Uncharacterized protein (ZMO0921), Zymomonas mobilis

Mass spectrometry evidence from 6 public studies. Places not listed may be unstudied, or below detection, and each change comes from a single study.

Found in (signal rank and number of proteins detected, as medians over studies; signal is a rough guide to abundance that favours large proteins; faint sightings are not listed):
* cultured cells  #770 of 1500 (6 studies, 590 to 860)

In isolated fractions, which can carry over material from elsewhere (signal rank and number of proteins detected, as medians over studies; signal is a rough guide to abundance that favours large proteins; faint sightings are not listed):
* cultured cells, culture medium  #220 of 1200 (1 study)

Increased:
* aerobic vs anaerobic growth, rich medium, growth phase — Zymomonas mobilis ZM4 cells grown in rich medium with glucose — 1.9x (n=3)
* aerobic vs anaerobic growth, rich medium, stationary phase — Zymomonas mobilis ZM4 cells grown in rich medium with glucose — 2x (n=3)
* 0.8 M ethanol vs untreated minimal medium — Zymomonas mobilis ZM4 cultures grown anaerobically — 1.7x (n=3)
* 0.1 M isobutanol vs untreated minimal medium — Zymomonas mobilis ZM4 cultures grown anaerobically — 1.9x (n=4)
* 0.15 M isobutanol vs untreated minimal medium — Zymomonas mobilis ZM4 cultures grown anaerobically — 2.7x (n=4)

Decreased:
* cellobiose-adapted growth vs glucose growth — extracellular fraction (culture supernatant) of Zymomonas mobilis ZM4 expressing Caulobacter crescentus glycosyl hydrolase GH3 — 2.2x (n=3)
* sucrose-adapted growth vs glucose growth — extracellular fraction (culture supernatant) of Zymomonas mobilis ZM4 expressing Caulobacter crescentus glycosyl hydrolase GH3 — 1.7x (n=3)